# VIT_08s0007g08110 1-acylglycerol-3-phosphate O-acyltransferase in Vitis vinifera

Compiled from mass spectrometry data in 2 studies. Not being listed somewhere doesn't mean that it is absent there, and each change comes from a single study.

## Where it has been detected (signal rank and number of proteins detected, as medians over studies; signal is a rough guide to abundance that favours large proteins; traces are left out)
leaf petiole (Vitis vinifera with Grapevine red blotch virus): rank 2000 of 4000 (1 study)
leaf petiole: rank 2400 of 3900 (1 study)

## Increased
veraison vs pre-veraison, in berry mesocarp of Niagara Rosada grapevine: 1.9× (n=3)